== Tc00.1047053509719.40, Cytochrome P450, putative in Trypanosoma cruzi ==

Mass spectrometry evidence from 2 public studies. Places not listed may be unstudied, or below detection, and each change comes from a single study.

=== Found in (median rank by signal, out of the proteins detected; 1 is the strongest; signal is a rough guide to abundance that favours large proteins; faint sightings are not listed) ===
- cultured cells — #380 of 3200 (1 study)
- epimastigotes — #890 of 7500 (1 study)
- trypomastigotes — #1600 of 3400 (1 study)
- amastigotes — #2500 of 4700 (1 study)

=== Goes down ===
- amastigote vs epimastigote stage — Trypanosoma cruzi CL Brener parasites — 4.1× (n=8)
- metacyclic trypomastigotes vs epimastigotes — Trypanosoma cruzi Sylvio X10 metacyclic trypomastigotes purified from culture vs Trypanosoma cruzi Sylvio X10 epimastigotes from axenic culture — 6.3× (n=4)
- amastigotes vs epimastigotes — Trypanosoma cruzi Sylvio X10 amastigotes purified from infected H9-C2 cardiomyocyte cultures vs Trypanosoma cruzi Sylvio X10 epimastigotes from axenic culture — 18× (n=4)
- cell-derived trypomastigotes vs epimastigotes — Trypanosoma cruzi Sylvio X10 cell culture-derived trypomastigotes from infected H9-C2 cardiomyocyte cultures vs Trypanosoma cruzi Sylvio X10 epimastigotes from axenic culture — 3.1× (n=4)